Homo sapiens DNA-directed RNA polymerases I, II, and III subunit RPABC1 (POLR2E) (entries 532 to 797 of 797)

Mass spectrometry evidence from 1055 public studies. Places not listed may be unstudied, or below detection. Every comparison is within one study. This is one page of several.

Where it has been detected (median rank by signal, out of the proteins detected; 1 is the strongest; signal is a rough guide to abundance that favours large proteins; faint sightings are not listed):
stem cell-derived cerebral organoids: #2900 of 5600 (1 study)
mature monocyte-derived dendritic cells: #2400 of 3800 (1 study)
Ishikawa cells: #2800 of 5400 (2 studies, 2200 to 3500)
glioblastoma stem cells: #2300 of 3400 (1 study)
skin: #2600 of 4300 (2 studies, 2300 to 2800)
bladder cancer cell lines: #2700 of 4900 (1 study)
jejunal mucosa: #3200 of 6400 (1 study)
peripheral blood leukocytes: #2500 of 4100 (1 study)
myoblasts: #2300 of 3400 (1 study)
stem cell-derived islets: #2700 of 4700 (1 study)
endothelial cells: #2600 of 4300 (1 study)
A549 cells (Homo sapiens with Simian adenovirus Y25 with Severe acute respiratory syndrome coronavirus 2): #3200 of 6400 (1 study)
pelvis: #2900 of 5400 (1 study)
dermal fibroblasts: #3000 of 5700 (8 studies, middle half 2800 to 3300)
colon mucosa: #2300 of 3300 (3 studies, 2000 to 3400)
retinal pigment epithelium: #3400 of 7100 (1 study)
lentoid bodies: #3700 of 8700 (1 study)
iPSC-derived astrocytes: #3300 of 6800 (4 studies, 2400 to 3600)
SW480 and SW620 cells: #2400 of 3700 (1 study)
urothelial tumoroids: #2500 of 3800 (1 study)
MDA-MB-415 cells: #2600 of 4000 (1 study)
craniopharyngioma: #2400 of 3600 (1 study)
colon goblet cells: #3400 of 6800 (1 study)
intestinal epithelial cell monolayers: #3000 of 5500 (1 study)
nasal epithelium ALI culture: #2700 of 4300 (1 study)
cultured adipocytes: #3200 of 6000 (1 study)
kidney: #2500 of 3700 (2 studies, 2000 to 3000)
bone marrow mesenchymal stem cells: #3100 of 5500 (2 studies, 1700 to 4400)
hESC-derived organoids: #3500 of 7200 (1 study)
HFFF2 cells: #3400 of 6700 (1 study)
ileum: #2500 of 3500 (1 study)
bone marrow mesenchymal stromal cells: #2900 of 4800 (2 studies, 2200 to 3600)
jejunal enterocytes: #3300 of 6200 (1 study)
fibroblasts (Homo sapiens with Human betaherpesvirus 5): #3500 of 6900 (1 study)
RC-K8 cells: #3700 of 7800 (1 study)
intestinal organoid monolayers (Homo sapiens with microbial community): #3400 of 6300 (1 study)
nasal epithelium ALI culture (Homo sapiens with Severe acute respiratory syndrome coronavirus 2): #2800 of 4300 (1 study)
diffuse intrinsic pontine glioma cells: #2600 of 3800 (1 study)
hippocampus: #3100 of 5300 (1 study)
iPSC-derived neuronal cells: #3700 of 7600 (1 study)
OV231 cells: #3600 of 7200 (1 study)
NCI-H660 cells: #4200 of 9500 (1 study)
brainstem: #2700 of 4000 (1 study)
NCI-H929 cells: #4000 of 8500 (1 study)
cardiac fibroblasts: #2700 of 3900 (1 study)
monocyte-derived mature dendritic cells (Homo sapiens with Human alphaherpesvirus 1): #2700 of 3900 (1 study)
Panc 10.05 cells: #3200 of 5500 (1 study)
GAMG cells: #3700 of 7000 (2 studies, 3100 to 4200)
skin organoid epidermis: #3700 of 7100 (1 study)
dental pulp stem cells: #2900 of 4400 (1 study)
GSC456 glioblastoma stem cells: #3700 of 7000 (1 study)
urinary bladder: #3000 of 4600 (1 study)
kidney cortex: #3500 of 6200 (1 study)
PSN1 cells: #4200 of 8900 (1 study)
oral squamous cell carcinoma: #3000 of 4600 (1 study)
LS1034 cells: #4000 of 7900 (1 study)
iPSC-derived endothelial cells: #3700 of 6700 (1 study)
choroid plexus organoids: #3600 of 6300 (1 study)
patient-derived tumoroids: #3700 of 6600 (1 study)
NCI-H1568 cells: #3800 of 7200 (1 study)
proximal tubular epithelial cells: #3600 of 6400 (1 study)
iPSC-derived myoblasts: #3400 of 5700 (1 study)
blood neutrophils: #3000 of 4300 (3 studies, 1900 to 3100)
adrenal gland: #3800 of 6900 (2 studies, 3200 to 4300)
PEO1 cells: #3600 of 6300 (1 study)
germinal vesicle oocytes: #3600 of 6000 (1 study)
liver spheroids: #3600 of 5900 (1 study)
gingival fibroblasts (Homo sapiens with Human alphaherpesvirus 1): #3300 of 5200 (1 study)
placenta barrier model: #3900 of 7000 (1 study)
ovarian clear cell carcinoma cells: #3700 of 6100 (1 study)
JJN-3 cells: #4300 of 8400 (1 study)
osteosarcoma cells: #4000 of 7100 (1 study)
brain organoids (Homo sapiens with Oropouche virus): #3400 of 5200 (1 study)
liver: #3400 of 5100 (7 studies, 700 to 5100)
myocardium: #3700 of 6000 (1 study)
MEL202 R625G-DEG cells: #4300 of 7900 (1 study)
giant cell tumor of bone cells: #4100 of 7000 (1 study)
mesangial cells: #4000 of 6800 (1 study)
THP-1 macrophages (Homo sapiens with Vaccinia virus): #4200 of 7200 (1 study)
kidney tubular epithelial cells: #4700 of 9200 (1 study)
MFM223 and MDA-MB-231 cells: #4100 of 6900 (1 study)
urothelial cells (Homo sapiens with BK polyomavirus): #4300 of 7500 (1 study)
urothelial cells: #4300 of 7500 (1 study)
synovial fibroblasts: #3800 of 6000 (1 study)
CA1 region of hippocampus: #3600 of 5300 (1 study)
temporal cortex: #3700 of 5300 (1 study)
synovial membrane: #4200 of 7000 (1 study)
pancreatic stroma: #3700 of 5300 (1 study)
testis: #3900 of 5700 (1 study)
exocrine pancreas parenchyma: #4000 of 5900 (1 study)
soleus muscle: #4000 of 5800 (1 study)
cultured breast cell line: #4400 of 6900 (1 study)
iPSC-derived retinal pigment epithelium: #4600 of 7600 (1 study)
white matter: #4500 of 6900 (1 study)
KM12C cells: #4500 of 6800 (1 study)
KM12SM cells: #4600 of 6700 (1 study)
MCF7 and T47D cells: #4900 of 7400 (1 study)
renal proximal tubular epithelial cells (Homo sapiens with BK polyomavirus): #5100 of 7500 (1 study)
renal proximal tubular epithelial cells: #5200 of 7500 (1 study)

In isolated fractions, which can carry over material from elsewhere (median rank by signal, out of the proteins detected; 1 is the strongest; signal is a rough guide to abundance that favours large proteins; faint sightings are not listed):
IMR-90 cells, soluble fraction: #150 of 7100 (1 study)
HEK293F cells, nucleus: #380 of 5100 (1 study)
U2OS cells, chromatin: #330 of 3600 (2 studies, 220 to 440)
IMR-90 cells, insoluble fraction: #510 of 7300 (1 study)
HL-60 cells, nucleus: #290 of 1900 (1 study)
foreskin fibroblasts, nucleus: #480 of 4500 (1 study)
HEK293 cells, chromatin: #520 of 4500 (1 study)
HEK293 cells, Sarkosyl-soluble fraction: #460 of 3300 (1 study)
naive pluripotent stem cells, chromatin: #680 of 5600 (1 study)
HEK293 cells, nucleoplasm: #580 of 4000 (1 study)
KBM-7 cells, chromatin: #590 of 3200 (1 study)
Jurkat cells, extracellular vesicles: #690 of 4100 (2 studies, 310 to 1100)
pancreatic cancer cell lines, nucleus: #610 of 2800 (1 study)
U2OS cells, microtubule-enriched residue: #630 of 2800 (1 study)
MDA-MB-231 cells, nucleus: #840 of 4600 (1 study)
HAP1 cells, nucleus: #620 of 2400 (1 study)
SU-DHL-5 cells, chromatin: #780 of 3400 (1 study)
U2OS cells, nucleus: #780 of 3100 (1 study)
HEK293F cells, cytosol: #760 of 2900 (1 study)
H1299 cells, nuclear inclusions: #850 of 3300 (1 study)
fibroblasts, nucleus: #1400 of 6600 (1 study)
NGP cells, plasma membrane: #1300 of 5500 (1 study)
fibroblasts, nucleus (Homo sapiens with Murine respirovirus): #1500 of 6600 (1 study)
hippocampus, lysis buffer extract: #1300 of 4300 (1 study)
HEK293F cells, cytoplasm: #1500 of 5700 (1 study)
metastatic melanoma tissue, extracellular vesicles: #1600 of 6000 (1 study)

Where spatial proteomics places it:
nucleus: U2OS cells, HEK293 cells, SGBS adipocytes, SGBS preadipocytes, THP-1 cells, HCT116 cells, CFBE41o- cells

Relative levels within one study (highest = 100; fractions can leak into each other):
HL-60 cells 100, SET-2 cells 91, SD-1 cells 90, ME-1 cells 87, down to OCI-AML2 cells 45
MIA PaCa-2 cells 100, SW1990 cells 98, AsPC-1 cells 71, PANC-1 cells 67, down to HPAC cells 17
PANC-1 cells 100, PANC-1 and stellate cell co-culture 79
A2780 cells 100, IGROV1 cells 87, ES-2 cells 86, NIH:OVCAR-3 cells 77, down to CaOV3 cells 32
fractions of HEK293T cells: whole 100, microsomes 97, REEP5-positive ER membrane vesicles 50

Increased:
CHIR99021 plus IFN-gamma vs untreated [concentrated conditioned medium of human bone marrow-derived multipotent stromal cells cultured in serum-free medium]: 1.7× (n=4)
hESC-macrophage engraftment vs no macrophages, day 3 [engineered cardiac microtissues from human embryonic stem cell-derived cardiomyocytes and fibroblasts]: 1.7× (n=7)
neoplastic parenchyma vs histologically healthy acinar parenchyma [microdissected parenchymal regions of pancreas from pancreatic ductal adenocarcinoma patients]: 2.2× (n=9)
GTPBP8 knockout vs wild type [mitochondria isolated from human HEK293 cells]: 1.7× (n=3)
MG132 vs DMSO in complete medium [human HEK293T cells]: 1.8× (n=4)
MG132 vs DMSO in cysteine-free medium [human HEK293T cells]: 2.9× (n=4)
MLN4924 vs DMSO in cysteine-free medium [human HEK293T cells]: 1.8× (n=4)
iPSC 201B7 vs parental dermal fibroblasts [human induced pluripotent stem cells 201B7 vs human dermal fibroblasts HDF1388 in culture]: 3× (n=3)
hepatocellular carcinoma tumor vs adjacent non-tumor tissue [liver tissue from patients with hepatocellular carcinoma]: 1.7× (n=124)
lymphocyte-rich hepatocellular carcinoma vs adjacent normal tissue [formalin-fixed paraffin-embedded liver tissue from patients with hepatocellular carcinoma]: 1.6× (n=13)
MALAT1 knockdown vs negative control [human LM3 hepatocellular carcinoma cells]: 1.6× (n=3)
formalin-fixed paraffin-embedded vs fresh frozen preservation [WHO grade I meningioma tumour tissue from patients]: 1.6× (n=8)
acinar cell carcinoma vs normal [formalin-fixed paraffin-embedded pancreas tissue from people]: 1.6× (n=9)
pancreatoblastoma vs normal [formalin-fixed paraffin-embedded pancreas tissue from people]: 2× (n=9)
12 h after enzymatic dissociation vs undissociated monolayer [human induced pluripotent stem cell-derived retinal pigment epithelium monolayers]: 1.4× (n=3)
48 h after enzymatic dissociation vs undissociated monolayer [human induced pluripotent stem cell-derived retinal pigment epithelium monolayers]: 1.5× (n=3)

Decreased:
prototypic OROV BeAn infection vs mock [brain organoids derived from human induced pluripotent stem cells]: 2× (n=3)
novel reassortant OROV infection vs mock [brain organoids derived from human induced pluripotent stem cells]: 2.3× (n=3)
day 120 vs day 0 of differentiation [human cerebral organoids derived from stem cells]: 1.4× (n=4)
covalent PIN1 inhibitor CL41 vs DMSO [cultured human cells]: 1.3× (n=2)
YRDC knockdown vs control knockdown, both in high threonine medium [human GSC456 glioblastoma stem cells]: 1.4× (n=4)
day 12 of hepatogenic differentiation vs day 0 undifferentiated [human induced pluripotent stem cells undergoing hepatogenic differentiation]: 2.6× (n=4)
day 12 of HC3X differentiation vs day 0 undifferentiated [human induced pluripotent stem cells undergoing hepatogenic differentiation]: 2.9× (n=4)
day 20 of HC3X differentiation vs day 0 undifferentiated [human induced pluripotent stem cells undergoing hepatogenic differentiation]: 4.6× (n=4)
serum-free substitute vs fetal bovine serum at seeding, 3 weeks culture [3D spheroids of primary human hepatocytes]: 1.7× (n=4)
Zika virus infection vs mock, in empty-vector control cells [human Huh7.5 hepatoma cells transduced with lentivirus]: 1.6× (n=4)
day 7 vs day 0 of differentiation [human imBMEP-A immortalized bone marrow erythroid progenitor cells]: 2.8× (n=8)
induced hepatocytes vs iPSCs, both control [induced hepatocytes differentiated from human iPSCs in culture vs human induced pluripotent stem cells]: 1.6× (n=5)
Ngn2-induced neurons (18 days) vs hiPSCs [human hiPSC-derived Ngn2-induced neurons vs human hiPSCs]: 3× (n=2)
day 1 vs day 0 of neuronal differentiation [H9 human embryonic stem cells differentiating into induced neurons by NGN2 induction]: 1.3× (n=2)
day 2 vs day 0 of neuronal differentiation [H9 human embryonic stem cells differentiating into induced neurons by NGN2 induction]: 1.4× (n=2)
day 4 vs day 0 of neuronal differentiation [H9 human embryonic stem cells differentiating into induced neurons by NGN2 induction]: 1.3× (n=2)
day 6 vs day 0 of neuronal differentiation [H9 human embryonic stem cells differentiating into induced neurons by NGN2 induction]: 1.3× (n=2); this study has 2 more such comparisons
9 days of differentiation vs undifferentiated iPSCs [human iPSC-derived NGN2-induced glial-free excitatory neurons (igNeurons) differentiated from iPSCs]: 2.4× (n=3)
day 40 neurons vs undifferentiated iPSCs [human iPSC-derived NGN2-induced glial-free excitatory neurons (igNeurons) differentiated from iPSCs]: 4.3× (n=3)
day 7 of neuronal induction vs undifferentiated iPSCs [human iPSC-derived cells carrying doxycycline-inducible NGN2, cultured feeder-free]: 2.3× (n=3)
day 14 of neuronal induction vs undifferentiated iPSCs [human iPSC-derived cells carrying doxycycline-inducible NGN2, cultured feeder-free]: 2.8× (n=3)
iPSC-derived endothelial cells (day 21) vs undifferentiated iPSCs [human iPSC-derived endothelial cells vs human induced pluripotent stem cells]: 2.5× (n=3)
day 17 of differentiation vs day 0 [human induced pluripotent stem cells differentiated into keratinocytes in culture]: 1.9× (n=5)
day 7 of neuronal differentiation vs undifferentiated iPSCs [human KOLF2.1J iPSCs differentiated into neurons in culture]: 1.8× (n=5)
day 14 of neuronal differentiation vs undifferentiated iPSCs [human KOLF2.1J iPSCs differentiated into neurons in culture]: 1.5× (n=5)
day 21 of neuronal differentiation vs undifferentiated iPSCs [human KOLF2.1J iPSCs differentiated into neurons in culture]: 1.7× (n=5)
day 28 of neuronal differentiation vs undifferentiated iPSCs [human KOLF2.1J iPSCs differentiated into neurons in culture]: 2.5× (n=5)
day 13 of differentiation vs day 0 iPSCs [human Ff-I01 iPSCs differentiated into hepatocyte-like cells in 2D culture]: 1.4× (n=3)
day 17 of differentiation vs day 0 iPSCs [human Ff-I01 iPSCs differentiated into hepatocyte-like cells in 2D culture]: 1.8× (n=2)
day 21 of differentiation vs day 0 iPSCs [human Ff-I01 iPSCs differentiated into hepatocyte-like cells in 2D culture]: 2.4× (n=3)
apical-out suspension culture vs Matrigel culture, both in differentiation medium for 6 days [human jejunal enteroids derived from adult stem cells]: 3.1× (n=4)
PMA vs untreated, in SNORD91A-inactivated cells [human K562 cells with SNORD91A gene inactivated]: 1.5× (n=4)
hepatocellular carcinoma vs intrahepatic cholangiocarcinoma on normal liver [fresh-frozen tumour tissue from patients with liver or bile duct cancers]: 2× (n=6)
day 15 of differentiation vs day 0, wild type [human LUHMES cells differentiated towards neurons in culture]: 2.5× (n=3)
palbociclib (7 days) vs DMSO, in serum-containing medium [human MDA-MB-231 breast cancer cells]: 1.5× (n=2)
wild-type CXCR4 overexpression vs control [human MDA-MB-231 breast cancer cells]: 2.6× (n=3)
PMA (96 h) vs untreated [human MO3.13 oligodendroglial cell line]: 1.5× (n=3)
TGF-beta (24 h) vs unstimulated [human NCI-H1975 lung carcinoma cells]: quantified only in H1975 unstimulated (n=3)
500 nM brequinar (7 days) vs DMSO [human PaTu-8902 pancreatic cancer cells]: 1.3× (n=3)
5 uM brequinar (7 days) vs DMSO [human PaTu-8902 pancreatic cancer cells]: 1.5× (n=3)
day 3 vs day 0 of neuronal induction, 2D culture [human ReNcell neural stem cells differentiated into neurons]: 1.8× (n=2)
day 8 vs day 0 of neuronal induction, 2D culture [human ReNcell neural stem cells differentiated into neurons]: 2.2× (n=2)
day 18 vs day 0 of neuronal induction, 2D culture [human ReNcell neural stem cells differentiated into neurons]: 2.3× (n=2)
day 3 vs day 0 of neuronal induction, 3D culture [human ReNcell neural stem cells differentiated into neurons]: 1.5× (n=2); this study has 2 more such comparisons
palbociclib alone (enlarged) vs palbociclib plus Torin1 for 6 days [human RPE1 cells arrested in G1 with palbociclib]: 1.3× (n=3)
10 µM TBBPA vs DMSO (8 days) [in vitro differentiated human SGBS adipocytes]: 1.6× (n=4)
FT671 vs DMSO, undifferentiated [human SH-SY5Y neuroblastoma cells]: 1.9× (n=3)
acidic pH 6.4 vs pH 7.4, both in hypoxia [human SW1222 colorectal cancer cells]: 1.5× (n=3)
Sertoli cell only syndrome vs obstructive azoospermia with normal spermatogenesis [formalin-fixed paraffin-embedded testis biopsies from men with azoospermia]: 12× (n=9)
PMA-differentiated M0 macrophages vs undifferentiated THP-1 monocytes [PMA-differentiated human THP-1 macrophages vs human THP-1 cells]: 1.5× (n=3)
aging vs control [human WI-38 fibroblast cells]: 1.9×
miR-141 overexpression vs scrambled control [human WPMY-1 prostate stromal cells]: quantified only in Scrambled control (n=3)

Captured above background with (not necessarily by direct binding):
FLAG-SPSB1 pull-down vs empty vector pull-down [anti-FLAG pull-downs from human 293FT cells]: quantified only in SPSB1 bait (n=4)
GFP-RPB1 pull-down vs blocked beads, UV-irradiated wild-type cells [GFP-Trap pull-downs from human cells expressing GFP-RPB1]: 130× (n=4)
GFP-ELOF1 pull-down vs GFP alone, untreated [GFP pull-downs from chromatin-enriched fractions of human cells]: 19× (n=4)
GFP-ELOF1 pull-down vs GFP alone, after UV [GFP pull-downs from chromatin-enriched fractions of human cells]: 13× (n=4)
mutant GFP-ELOF1 pull-down vs GFP alone, untreated [GFP pull-downs from chromatin-enriched fractions of human cells]: 4.4× (n=4)
mutant GFP-ELOF1 pull-down vs GFP alone, after UV [GFP pull-downs from chromatin-enriched fractions of human cells]: 5.6× (n=4)
DHX15 pull-down vs control IgG [immunoprecipitates from cultured human cells carrying a control Renilla sgRNA]: 2.2× (n=3)
RAF1 K375M-TurboID vs GFP-TurboID, both amino acid starved for 30 min [streptavidin pull-downs of biotinylated proteins from human cells with doxycycline-inducible TurboID fusions]: 2.3× (n=3)
RAF1 catalytic domain-TurboID vs GFP-TurboID, both in full medium [streptavidin pull-downs of biotinylated proteins from human cells with doxycycline-inducible TurboID fusions]: 2.1× (n=3)
RAF1 catalytic domain-TurboID vs GFP-TurboID, both serum starved for 20 h [streptavidin pull-downs of biotinylated proteins from human cells with doxycycline-inducible TurboID fusions]: 2.2× (n=3)
RAF1 catalytic domain-TurboID vs GFP-TurboID, both amino acid starved for 30 min [streptavidin pull-downs of biotinylated proteins from human cells with doxycycline-inducible TurboID fusions]: 2.3× (n=3)
PIH1D1 BioID vs EGFP BioID, with FBS [streptavidin pull-downs of BioID-labelled proteins from human Flp-In T-REx 293 cells]: 5.7× (n=3)
PIH1D1 BioID vs EGFP BioID, starvation [streptavidin pull-downs of BioID-labelled proteins from human Flp-In T-REx 293 cells]: 6.6× (n=3)
RPAP3 BioID vs EGFP BioID, with FBS [streptavidin pull-downs of BioID-labelled proteins from human Flp-In T-REx 293 cells]: 3.8× (n=3)
RPAP3 BioID vs EGFP BioID, starvation [streptavidin pull-downs of BioID-labelled proteins from human Flp-In T-REx 293 cells]: 4.1× (n=3); this study has 2 more such comparisons
PB2-FLAG virus pull-down vs untagged virus pull-down, in wild-type cells [anti-FLAG pull-downs from human haploid cells infected with influenza A/PR8 virus]: 2.2× (n=9)
RNA pol I (RP4194) immunoprecipitation vs normal IgG control [anti-RNA polymerase I (RP4194) immunoprecipitates from nucleoli of human HCT116 cells]: 86× (n=4)
PP1alpha pull-down vs GFP alone [Strep-Tactin pull-downs from human HEK293 Flp-In T-REx cells stably expressing Strep-HA tagged bait proteins]: 64× (n=3)
FLAG-POLR3B wild type pull-down vs empty FLAG vector, both with riluzole [anti-FLAG pull-downs from human HEK293 cells transfected with FLAG-tagged constructs]: quantified only in WT riluzole (n=3)
FLAG-POLR3B R103H pull-down vs empty FLAG vector, both with riluzole [anti-FLAG pull-downs from human HEK293 cells transfected with FLAG-tagged constructs]: quantified only in R103H riluzole (n=3)
ASDURF-FLAG pull-down vs empty FLAG vector [anti-FLAG pull-downs from human HEK293T cells]: quantified only in ASDURF-FLAG (n=3)
PPP1CA-FLAG pull-down (non-targeting siRNA) vs empty FLAG vector [anti-FLAG pull-downs from human HEK293T cells]: quantified only in PPP1CA siCTRL (n=3)
wild-type URI1-FLAG pull-down vs empty FLAG vector [anti-FLAG pull-downs from human HEK293T cells]: quantified only in URI1 WT (n=3)
wild-type 3xFLAG-RPAP3 pull-down vs empty FLAG vector [anti-FLAG pull-downs from human HEK293T cells]: quantified only in RPAP3 WT (n=3)
3xFLAG-DIDO3 pull-down vs empty vector [anti-FLAG pull-downs from human HEK293T cells transiently transfected with 3xFLAG constructs]: 17× (n=3)
3xFLAG-DIDO3 ΔN pull-down vs empty vector [anti-FLAG pull-downs from human HEK293T cells transiently transfected with 3xFLAG constructs]: 19× (n=3)
HA-NS1 (F103/M106, G184) pull-down vs untransfected control [anti-HA pull-downs from human HEK293T cells]: 29× (n=4)
G4PID pull-down vs miniTurbo alone [streptavidin pull-downs from human HEK293T cells expressing miniTurbo]: 17× (n=3)
AKAP2 pull-down vs empty vector pull-down [Strep-Tactin pull-downs from human HEK293T cells]: 3.3× (n=3)
double-stranded DNA oligomer 033 pull-down vs beads only [lysates of interferon-treated, differentiated HBV-replicating HepG2H1.3 cells, pulled down with streptavidin beads]: 220× (n=4)
anti-HIC1 pull-down vs IgG control pull-down at 24 h [induced regulatory T cells differentiated in culture from human umbilical cord blood CD4+ T cells]: quantified only in HIC1 24 h (n=9)
SRSF7-GFP pull-down vs GFP alone, both with DMSO-free untreated cells [anti-GFP pull-downs from human MDA-MB-231 cells expressing SRSF7-GFP vs anti-GFP pull-downs from human MDA-MB-231 cells expressing GFP]: 3.1× (n=4)
MFN2 pull-down vs IgG control pull-down, in wild-type cells [anti-MFN2 immunoprecipitations from human MShef11 embryonic stem cells vs anti-IgG control immunoprecipitations from human MShef11 embryonic stem cells]: 2× (n=3)
anti-BCOR pull-down vs rabbit IgG, DMSO-treated cells [RIME pull-downs from human OCI-Ly7 lymphoma cells]: 2.4× (n=4)
anti-PCGF6 pull-down vs rabbit IgG, DMSO-treated cells [RIME pull-downs from human OCI-Ly7 lymphoma cells]: 2× (n=4)
StcE E447D pull-down vs unenriched lysate [StcE E447D mucin pull-downs from human OVCAR-3 ovarian cancer cell lysate vs human OVCAR-3 ovarian cancer cell lysate]: 12× (n=3)
HSP27 immunoprecipitation vs beads-only control [anti-HSP27 immunoprecipitations from human PNT1A non-malignant prostate epithelial cells]: 2.7× (n=3)
GFP-LEO1 pull-down vs blocked beads, UV-irradiated cells [GFP-Trap pull-downs from human RPE1-hTERT cells expressing GFP-LEO1]: 5× (n=4)
HA-NPHP4 wild-type pull-down vs HA-GFP alone [anti-HA pull-downs from human SK-N-BE2 neuroblastoma cells expressing HA-tagged proteins]: 2.6× (n=4)
HA-NPHP4 S862N pull-down vs HA-GFP alone [anti-HA pull-downs from human SK-N-BE2 neuroblastoma cells expressing HA-tagged proteins]: 2.4× (n=4)
poly(I:C) vs poly(C) [nucleic acid affinity pull-downs from lysates of human THP-1 cells]: 3.9× (n=4)
double-stranded ISD vs single-stranded ISD DNA [nucleic acid affinity pull-downs from lysates of human THP-1 cells]: 7.8× (n=3)
CDK11 pull-down vs rabbit IgG, DMSO-treated cells [pull-downs from nuclear and chromatin lysates of human THP-1 cells]: quantified only in CDK11 DMSO (n=3)
CDK11 pull-down vs rabbit IgG, OTS964-treated cells [pull-downs from nuclear and chromatin lysates of human THP-1 cells]: quantified only in CDK11 OTS964 (n=3)
GFP-UVSSA pull-down vs blocked beads, after UV [GFP-UVSSA pull-downs from chromatin-enriched fractions of human U2OS UVSSA-knockout cells expressing GFP-UVSSA vs GFP-Trap pull-downs from chromatin-enriched fractions of human U2OS cells with blocked beads]: 4× (n=4)
GFP-CSB pull-down vs GFP-NLS alone [anti-GFP pull-downs from the chromatin-enriched fraction of human U2OS cells expressing GFP-tagged proteins]: 6.1× (n=3)
HA-RPB3 pull-down vs untagged control pull-down [anti-HA pull-downs of the chromatin fraction from human U2OS SPT6-AID cells]: 96× (n=3)
RPA70 pull-down vs IgG control [anti-RPA70 immunoprecipitates from FACS-sorted G1-phase human U-2 OS FUCCI cells vs anti-IgG control immunoprecipitates from FACS-sorted G1-phase human U-2 OS FUCCI cells]: quantified only in RPA70 IP (n=4)
MCL1 pull-down vs control IgG, in control siRNA cells [immunoprecipitates from human U2OS cells]: 2.1× (n=3)

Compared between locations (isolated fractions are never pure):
immune-enriched vs tumor-enriched cellular neighborhood [archival FFPE triple-negative breast cancer tissue, laser-microdissected cellular neighborhoods]: 1.8× lower (n=4)
CAF secretome vs colorectal cancer cell secretome [Homo sapiens culture medium]: 1.3× lower (n=9)
cancer-associated fibroblasts vs cancer cell lines [Homo sapiens]: 1.6× lower (n=3)
nucleus vs cytosol, resting cells [Homo sapiens CD4+ T cells]: 3.7× higher (n=3)
isolated cerebral vessels vs bulk cortical tissue [cortical brain tissue of healthy adult humans]: 7.2× higher (n=4)
nucleus vs cytoplasm in mock-infected cells [Homo sapiens cultured cells]: 11× higher (n=4)
fibroblasts vs iPSCs [Homo sapiens]: 1.5× lower (n=3)
foreskin fibroblasts vs H9 embryonic stem cells [Homo sapiens]: 1.5× lower (n=3)
foreskin fibroblasts vs HS980 embryonic stem cells [Homo sapiens]: 1.5× lower (n=3)
nuclear vs cytoplasmic fraction, mock-infected [Homo sapiens foreskin fibroblasts]: 6.7× higher (n=3)
nuclear fraction vs cytoplasmic fraction [Homo sapiens HEK293F cells]: 6× higher (n=4)
HUVECs vs iPSCs [Homo sapiens]: 2.4× lower (n=3)
neurites vs somata, wild-type ZNF804A [Homo sapiens iPSC-derived cortical neurons]: 1.6× lower (n=5)
30,000 g pellet vs 10,000 g pellet [extracellular vesicles from conditioned medium of human Jurkat cells]: 2.4× lower (n=3)
100,000 g pellet vs 10,000 g pellet [extracellular vesicles from conditioned medium of human Jurkat cells]: 1.9× lower (n=3)
KURAMOCHI vs CAOV3 cells [Homo sapiens]: 2.2× higher (n=6)
CD44-negative GLAST-negative oligodendrocyte-like cells vs CD44-positive GLAST-positive astrocyte-like cells [sorted cells of the IDH1-mutant astrocytoma-derived line LGG275 after growth factor withdrawal]: 1.6× higher (n=3)
PC3 vs 22RV1 cells, both vehicle controls in full medium [Homo sapiens]: 1.6× higher (n=2)